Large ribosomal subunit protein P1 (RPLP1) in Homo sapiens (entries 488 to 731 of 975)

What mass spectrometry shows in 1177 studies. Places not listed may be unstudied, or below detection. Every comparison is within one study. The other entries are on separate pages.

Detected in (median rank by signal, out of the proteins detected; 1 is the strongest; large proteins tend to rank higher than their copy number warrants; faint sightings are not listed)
  N/TERT-1 keratinocytes; no. 1200 of 6900 (1 study)
  MRC-5 cells (Homo sapiens with Simian adenovirus Y25 with Severe acute respiratory syndrome coronavirus 2); no. 1100 of 5900 (1 study)
  Huh7 cells (Homo sapiens with Severe acute respiratory syndrome coronavirus 2); no. 1100 of 5900 (2 studies, 1000 to 1200)
  LN-229 cells; no. 800 of 2900 (1 study)
  ALL-SIL cells; no. 860 of 3300 (1 study)
  acute myeloid leukemia cells; no. 980 of 4300 (1 study)
  EOL-1 cells; no. 1200 of 5900 (1 study)
  SW48 cells; no. 880 of 3400 (1 study)
  melanoma; no. 1200 of 6100 (2 studies, 510 to 1900)
  SW480 cells; no. 1200 of 6500 (7 studies, 37 to 3600)
  HD-MB03 cells; no. 1000 of 4300 (2 studies, 200 to 1800)
  seminal vesicle; no. 660 of 1800 (1 study)
  lung; no. 900 of 3400 (9 studies, middle half 380 to 1400)
  low-grade serous ovarian cancer cells; no. 900 of 3400 (1 study)
  EA.hy926 cells; no. 1400 of 7900 (2 studies, 580 to 2200)
  Hs 578T cells; no. 1200 of 5800 (1 study)
  PEER cells; no. 920 of 3400 (1 study)
  bone marrow leukemic blasts; no. 740 of 2200 (1 study)
  MDA-MB-468 cells; no. 1200 of 5600 (5 studies, 160 to 2000)
  substantia nigra; no. 920 of 3200 (2 studies, 450 to 1400)
  kidney; no. 780 of 2300 (6 studies, 470 to 1400)
  TT cells; no. 1500 of 8100 (1 study)
  monocyte-derived dendritic cells; no. 750 of 2100 (1 study)
  prostate; no. 820 of 2500 (3 studies, 170 to 1300)
  hCMEC/D3 cells; no. 1200 of 5500 (2 studies, 1200 to 1300)
  CD4+CCR6+ T cells; no. 1200 of 5000 (1 study)
  fibroblasts (Homo sapiens with human cytomegalovirus); no. 1300 of 6600 (1 study)
  T24 cells; no. 1100 of 4400 (4 studies, 59 to 2900)
  brain organoids (Homo sapiens with Oropouche virus); no. 1200 of 5200 (1 study)
  A-498 cells; no. 1200 of 5300 (2 studies, 570 to 1900)
  1321N1 cells; no. 1700 of 11000 (1 study)
  iPSC-derived midbrain dopaminergic neurons; no. 1400 of 6800 (2 studies, 200 to 2600)
  UPMM2 cells; no. 930 of 3000 (1 study)
  PANC-1 and stellate cell co-culture; no. 800 of 2200 (1 study)
  luminal progenitor cells; no. 1300 of 5800 (1 study)
  Caco-2 cells (Homo sapiens with Severe acute respiratory syndrome coronavirus 2); no. 1200 of 4900 (3 studies, 510 to 1300)
  skeletal muscle fibers; no. 780 of 2000 (4 studies, 730 to 870)
  sperm; no. 1000 of 3300 (6 studies, 590 to 2200)
  22Rv1 cells; no. 1300 of 5100 (8 studies, middle half 430 to 2000)
  dermis; no. 890 of 2500 (2 studies, 600 to 1200)
  blood neutrophils; no. 1100 of 3800 (5 studies, 980 to 3000)
  BT-20 cells; no. 1600 of 8100 (1 study)
  saliva; no. 540 of 900 (1 study)
  UPMM3 cells; no. 1000 of 3200 (1 study)
  frontal lobe; no. 990 of 3000 (1 study)
  colorectal adenoma; no. 1300 of 5200 (2 studies, 390 to 2200)
  D283 Med cells; no. 1800 of 9600 (1 study)
  myospheres; no. 920 of 2500 (1 study)
  pancreatic duct-like organoids; no. 1300 of 5200 (2 studies, 690 to 2000)
  LS180 cells; no. 1900 of 11000 (1 study)
  SKM-1 cells; no. 1400 of 6000 (1 study)
  iris; no. 980 of 2800 (1 study)
  SK-N-SH cells (Homo sapiens with Severe acute respiratory syndrome coronavirus 2); no. 1300 of 4600 (1 study)
  NLF cells; no. 1100 of 3600 (1 study)
  MCF7-TR cells; no. 670 of 1300 (1 study)
  AC16 cells (Homo sapiens with Severe acute respiratory syndrome coronavirus 2); no. 1300 of 4400 (1 study)
  KBM-7 cells; no. 1700 of 7500 (1 study)
  AML cells; no. 1400 of 5200 (2 studies, 120 to 2700)
  GP2d cells; no. 1500 of 6200 (1 study)
  KMS-34 cells; no. 1300 of 4700 (1 study)
  olfactory bulb; no. 1000 of 2700 (1 study)
  MOLT-4 cells; no. 1500 of 5600 (2 studies, 430 to 2500)
  white matter; no. 730 of 1400 (3 studies, 540 to 3000)
  brain; no. 1200 of 3800 (3 studies, 1100 to 1600)
  tonsil; no. 1200 of 3600 (2 studies, 300 to 2100)
  lung tumor; no. 1400 of 4700 (5 studies, 300 to 2800)
  NCI-H23 cells; no. 1500 of 5400 (2 studies, 370 to 2600)
  A549-hACE2 cells (Homo sapiens with Severe acute respiratory syndrome coronavirus 2); no. 1600 of 6700 (1 study)
  92-1 cells; no. 1100 of 2900 (1 study)
  U1 cells (Homo sapiens with Human immunodeficiency virus 1); no. 1600 of 6400 (1 study)
  dorsolateral prefrontal cortex; no. 1100 of 2800 (1 study)
  carotid atherosclerotic plaque; no. 1400 of 4400 (1 study)
  NBL-S cells; no. 1300 of 3900 (1 study)
  skeletal muscle; no. 970 of 2200 (11 studies, middle half 540 to 1100)
  RERF-LC-KJ cells; no. 1200 of 3300 (1 study)
  A549 cells (Homo sapiens with Human adenovirus C serotype 5); no. 1600 of 5600 (1 study)
  retina; no. 1300 of 4100 (2 studies, 310 to 2400)
  medulla oblongata; no. 1200 of 2900 (1 study)
  A549-hACE2 cells; no. 1800 of 6700 (1 study)
  pancreatic tumor stroma; no. 960 of 1900 (1 study)
  sonicate fluid; no. 960 of 1900 (2 studies, 660 to 1200)
  HFFF-TERT fibroblasts (Homo sapiens with Vaccinia virus); no. 1800 of 6900 (2 studies, 1200 to 2500)
  stem cell-derived cardiomyocyte aggregates; no. 1400 of 4000 (1 study)
  iPSC-derived microglia; no. 1500 of 4300 (2 studies, 130 to 2900)
  placental villi (Homo sapiens with Zika virus); no. 1300 of 3200 (1 study)
  monocytes (Homo sapiens with Zika virus); no. 1200 of 2800 (1 study)
  gingival fibroblasts (Homo sapiens with Human alphaherpesvirus 1); no. 1700 of 5200 (1 study)
  QH cells; no. 1400 of 3500 (1 study)
  iPSC-derived astrocytes (Homo sapiens with JC polyomavirus); no. 2000 of 7600 (1 study)
  ovarian clear cell carcinoma cells; no. 1800 of 6100 (1 study)
  glomeruli; no. 940 of 1600 (1 study)
  UPMD2 cells; no. 1300 of 3200 (1 study)
  outer annulus fibrosus; no. 920 of 1500 (1 study)
  glomerulus; no. 1000 of 1800 (1 study)
  Huh7 cells (Homo sapiens with SARS coronavirus); no. 1900 of 6500 (1 study)
  kidney tubulointerstitium; no. 2000 of 6800 (1 study)
  internal thoracic artery endothelial cells; no. 1300 of 3000 (1 study)
  ERα-CALUX cells; no. 1700 of 4700 (1 study)
  HFFF-TERT fibroblasts; no. 2000 of 6900 (2 studies, 1100 to 2900)
  adipocytes; no. 1300 of 3000 (1 study)
  ocular surface; no. 970 of 1600 (1 study)
  SK-MEL-28 cells; no. 2000 of 7000 (2 studies, 940 to 3200)
  liver spheroids; no. 950 of 1500 (1 study)
  NCH82 cells; no. 1300 of 2600 (1 study)
  cerebellum; no. 1500 of 3600 (2 studies, 990 to 2000)
  metastatic pancreatic ductal adenocarcinoma tumor; no. 2100 of 7000 (1 study)
  cancer cell lines; no. 2100 of 6900 (2 studies, 1300 to 2900)
  bronchoalveolar lavage fluid; no. 1100 of 2000 (1 study)
  proximal tubular epithelial cells; no. 2000 of 6400 (1 study)
  intermediate monocytes; no. 1700 of 4100 (1 study)
  mural thrombus; no. 1100 of 1700 (1 study)
  skin-derived mast cells; no. 1700 of 4100 (1 study)
  SNU-C5 cells (Homo sapiens with Escherichia coli); no. 2500 of 9100 (1 study)
  placental villi; no. 1500 of 3200 (1 study)
  SET-2 cells; no. 2000 of 5900 (1 study)
  neutrophils; no. 1500 of 3100 (2 studies, 1400 to 1600)
  HaCaT cells (Homo sapiens with Human alphaherpesvirus 1); no. 2000 of 5800 (1 study)
  muscle-tendon tissue; no. 1500 of 3000 (1 study)
  myocardium; no. 1400 of 2800 (1 study)
  right ventricle myocardium; no. 1400 of 2600 (1 study)
  olfactory neuroepithelial cells; no. 1500 of 2900 (1 study)
  HK-2 cells (Homo sapiens with Severe acute respiratory syndrome coronavirus 2); no. 1800 of 4300 (1 study)
  premotor cortex; no. 1700 of 3700 (1 study)
  endothelial cells; no. 1800 of 4300 (1 study)
  right atrium; no. 2000 of 5200 (2 studies, 710 to 3400)
  testis; no. 1300 of 2000 (1 study)
  ovarian carcinoma; no. 1900 of 4400 (1 study)
  UM-UC-3 cells; no. 1600 of 3100 (1 study)
  ARPE-19 cells; no. 2600 of 8300 (1 study)
  SNU-C5 cells; no. 2600 of 8000 (1 study)
  NALM-6 cells; no. 2700 of 8100 (1 study)
  HFFF-TERT fibroblasts (Homo sapiens with Human betaherpesvirus 5); no. 2500 of 7000 (2 studies, 1100 to 3800)
  RC-K8 cells; no. 2600 of 7800 (1 study)
  H1792 cells; no. 1600 of 2900 (1 study)
  lymphoblastoid cells; no. 1800 of 3600 (2 studies, 1000 to 2600)
  THP-1 macrophages (Homo sapiens with Vaccinia virus); no. 2500 of 7200 (1 study)
  Ishikawa cells; no. 1900 of 3900 (1 study)
  pancreatic neuroendocrine neoplasm; no. 2500 of 7000 (1 study)
  ileum; no. 1800 of 3500 (1 study)
  iPSC-derived neural cells; no. 2800 of 8300 (1 study)
  hippocampus; no. 2000 of 4200 (1 study)
  naive pluripotent stem cells; no. 2100 of 4300 (1 study)
  T2 cells; no. 2200 of 4700 (1 study)
  soleus muscle; no. 2400 of 5800 (1 study)
  cortical organoids; no. 2000 of 4100 (4 studies, 200 to 2400)
  1BR3-hTERT cells; no. 2700 of 7400 (1 study)
  BJ fibroblasts; no. 1600 of 2500 (1 study)
  cerebral cortex; no. 2100 of 4200 (2 studies, 1100 to 3000)
  kidney cortex; no. 2200 of 4600 (2 studies, 1700 to 2700)
  bone marrow stromal stem cells; no. 2000 of 3700 (1 study)
  platelets; no. 2000 of 3800 (2 studies, 1600 to 2400)
  colorectal cancer organoids; no. 2600 of 6200 (1 study)
  trophoblast stem cells; no. 2200 of 4400 (1 study)
  HFFF-TERT fibroblasts (Homo sapiens with human cytomegalovirus); no. 2500 of 5800 (1 study)
  induced neurons; no. 2300 of 4800 (4 studies, 250 to 5200)
  HFFF2 cells (Homo sapiens with Human betaherpesvirus 5); no. 2800 of 6800 (1 study)
  pericytes (Homo sapiens with Severe acute respiratory syndrome coronavirus 2); no. 2800 of 6500 (1 study)
  OMM2.3 cells; no. 2000 of 3300 (1 study)
  kidney tubular epithelial cells; no. 3300 of 9200 (1 study)
  iPSC-derived retinal pigment epithelium; no. 3100 of 7600 (1 study)
  cartilage chondrocytes; no. 2000 of 3100 (1 study)
  differentiated neural progenitor cells; no. 2800 of 5900 (1 study)
  ABC-1 cells; no. 2100 of 3300 (1 study)
  embryoid bodies; no. 3700 of 9500 (1 study)
  trophectoderm-like cells; no. 3500 of 8600 (1 study)
  tumor; no. 3000 of 6200 (1 study)
  placenta barrier model; no. 3200 of 7000 (1 study)
  HFFF2 cells; no. 3100 of 6700 (1 study)
  JHOC-5 cells; no. 3200 of 6900 (2 studies, 460 to 5800)
  prefrontal cortex; no. 3600 of 8500 (1 study)
  BT-549 cells; no. 3200 of 7000 (3 studies, 3100 to 4400)
  cervical squamous cell carcinoma cells; no. 3100 of 6300 (1 study)
  urothelial cells (Homo sapiens with BK polyomavirus); no. 3400 of 7500 (1 study)
  urothelial cells; no. 3400 of 7500 (1 study)
  craniopharyngioma; no. 2400 of 3600 (1 study)
  NCI-H1568 cells; no. 3500 of 7200 (1 study)
  C-28/I2 cells; no. 2600 of 3800 (1 study)
  OKF6/TERT1 cells; no. 2700 of 4100 (1 study)
  Huh7 cells (Homo sapiens with MERS coronavirus); no. 3500 of 6900 (1 study)
  iPSC-derived neuronal cells; no. 3700 of 7600 (1 study)
  fibroblasts (Homo sapiens with Murine respirovirus); no. 3600 of 7300 (1 study)
  TEX cells; no. 3500 of 6800 (1 study)
  renal proximal tubular epithelial cells (Homo sapiens with BK polyomavirus); no. 3800 of 7500 (1 study)
  renal proximal tubular epithelial cells; no. 3800 of 7500 (1 study)
  hippocampal graft (Homo sapiens with Mus musculus); no. 3800 of 7600 (1 study)
  astrocytes (Homo sapiens with Severe acute respiratory syndrome coronavirus 2); no. 3400 of 5600 (1 study)
  pericytes (Homo sapiens with Human immunodeficiency virus 1 with Severe acute respiratory syndrome coronavirus 2); no. 3700 of 6500 (1 study)
  stem cell-derived cerebral organoids; no. 3500 of 5600 (1 study)
  MEL202 R625G-DEG cells; no. 4200 of 7900 (1 study)
  thoracic aorta; no. 4000 of 6800 (1 study)
  astrocytes (Homo sapiens with Human immunodeficiency virus 1 with Severe acute respiratory syndrome coronavirus 2); no. 3700 of 5600 (1 study)
  pericytes; no. 4200 of 6500 (1 study)
  LM2 cells; no. 5100 of 7400 (1 study)
  MAST109 cells; no. 5800 of 8700 (1 study)
  KCNR cells; no. 5900 of 8700 (1 study)
  Mast97 cells; no. 5900 of 8700 (1 study)

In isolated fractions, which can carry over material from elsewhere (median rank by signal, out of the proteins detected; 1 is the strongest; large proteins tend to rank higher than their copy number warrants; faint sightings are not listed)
  Huh7 cells, polysomes (Homo sapiens with Zika virus); no. 1 of 960 (1 study)
  Huh7 cells, polysomes (Homo sapiens with Poliovirus); no. 5 of 990 (1 study)
  Huh7 cells, polysomes; no. 7 of 990 (1 study)
  liver, mitochondria; no. 5 of 480 (1 study)
  IMR-90 cells, insoluble fraction; no. 33 of 7300 (1 study)
  A549 cells, nucleus; no. 17 of 1500 (1 study)
  HEK293 cells, polysome fractions 9-10; no. 31 of 2900 (1 study)
  NB-EBC1 cells, plasma membrane; no. 44 of 5000 (1 study)
  IMR-5 cells, plasma membrane; no. 43 of 4500 (1 study)
  Kelly cells, plasma membrane; no. 43 of 3400 (1 study)
  SK-N-BE(2)-C cells, plasma membrane; no. 55 of 4900 (1 study)
  MDA-MB-231 cells, nucleus; no. 54 of 4600 (1 study)
  NGP cells, plasma membrane; no. 60 of 5500 (1 study)
  NLF cells, plasma membrane; no. 58 of 4300 (1 study)
  U2OS cells, nucleus; no. 37 of 1600 (1 study)
  U2OS cells, mitochondria-enriched membranes; no. 58 of 3900 (1 study)
  pancreatic cancer cell lines, nucleus; no. 53 of 2800 (1 study)
  MT-2 cells, extracellular vesicles (Homo sapiens with human T-lymphotropic virus 1); no. 28 of 570 (1 study)
  MDA-MB-231 cells, cytosol; no. 81 of 4200 (1 study)
  MT-2 cells, culture medium (Homo sapiens with human T-lymphotropic virus 1); no. 36 of 830 (1 study)
  16HBE14o- cells, microvesicles; no. 100 of 3800 (1 study)
  16HBE14o- cells, microvesicles (Homo sapiens with Mycobacteroides abscessus); no. 110 of 4500 (1 study)
  HEK293 cells, polysome fractions 11-20; no. 80 of 2300 (1 study)
  Man-13 embryonic stem cells, culture medium; no. 87 of 2300 (1 study)
  K562 cells, mitochondria insoluble fraction; no. 98 of 2700 (1 study)
  iPSC-derived astrocytes, extracellular vesicles (Homo sapiens with JC polyomavirus); no. 120 of 3600 (1 study)
  U937 cells, culture medium; no. 91 of 2100 (1 study)
  HCT116 cells, cytoplasm; no. 120 of 3200 (1 study)
  neuroblastoma tumoroids, culture medium; no. 74 of 1200 (1 study)
  mammary epithelial cells, ribosomes; no. 66 of 880 (1 study)
  SH-SY5Y cells, plasma membrane; no. 150 of 4600 (1 study)
  HD-MB03 cells, nucleus; no. 110 of 2200 (1 study)
  T-47D cells, extracellular vesicles; no. 65 of 690 (1 study)
  NCCIT cells, membranes; no. 140 of 3400 (1 study)
  U2OS cells, microtubule-enriched residue; no. 130 of 2800 (1 study)
  Huh7 cells, polysomes (Homo sapiens with Dengue virus); no. 76 of 880 (1 study)
  endothelial cells, extracellular vesicles; no. 91 of 1100 (1 study)
  HEK293 cells, Sarkosyl-soluble fraction; no. 170 of 3300 (1 study)
  MM.1S cells, cell surface; no. 170 of 2900 (1 study)
  K562 cells, mitochondria soluble fraction; no. 150 of 2200 (1 study)
  rhabdomyosarcoma cells, membranes; no. 210 of 4500 (1 study)
  MHCC97L cells, culture medium; no. 100 of 1100 (1 study)
  Expi293F cells, ribosomes; no. 64 of 410 (1 study)
  iPSC-derived motor neurons, synaptosomes; no. 190 of 3300 (1 study)
  HEK293T cells, virus-like particles; no. 41 of 150 (1 study)
  NBL-S cells, plasma membrane; no. 230 of 4800 (1 study)
  tumoroids, culture medium; no. 93 of 760 (1 study)
  substantia nigra, neuromelanin granules; no. 140 of 1800 (1 study)